## Methionyl-Valine

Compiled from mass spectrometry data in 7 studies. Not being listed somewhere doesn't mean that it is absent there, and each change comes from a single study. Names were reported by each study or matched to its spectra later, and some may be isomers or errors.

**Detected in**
* feces (Homo sapiens)	2 studies
* cultured cells (Eggerthella lenta)	1 study
* cultured cells (Fusobacterium nucleatum)	1 study
* intestinal lumen (Homo sapiens)	1 study
* stool (Homo sapiens)	1 study
* A549 cells (Homo sapiens)	1 study
* A549 cells (Homo sapiens with Rickettsia parkeri)	1 study
* cecal contents (Mus musculus)	1 study
* cecal contents (Mus musculus with Eggerthella lenta)	1 study
* large intestine contents (Mus musculus)	1 study
* large intestine contents (Mus musculus with Eggerthella lenta)	1 study
* small intestine contents (Mus musculus)	1 study
* small intestine contents (Mus musculus with Eggerthella lenta)	1 study
* cultured cells (Veillonella parvula)	1 study
* feces (microbial community with Homo sapiens)	1 study

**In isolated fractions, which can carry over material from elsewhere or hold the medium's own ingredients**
* cultured cells, culture medium (Veillonella parvula)	1 study

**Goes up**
* age 2 months vs birth [feces of infants and young children]: 2.7x (n=40)
* age 6 months vs birth [feces of infants and young children]: 3.1x (n=40)
* age 24 months vs birth [feces of infants and young children]: 3.1x (n=40)

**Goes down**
* 48 h vs 6 h of growth in CHG-R medium [anaerobic liquid cultures of Eggerthella lenta (cells and medium)]: 2x (n=3)
* 48 h vs 6 h of growth in Mega-R medium [anaerobic liquid cultures of Eggerthella lenta (cells and medium)]: 1.9x (n=3)
* 48 h vs 6 h of growth in CHG medium [anaerobic liquid cultures of Fusobacterium nucleatum (cells and medium)]: 2.2x (n=3)
* 48 h vs 6 h of growth in Mega medium [anaerobic liquid cultures of Fusobacterium nucleatum (cells and medium)]: 3.7x (n=3)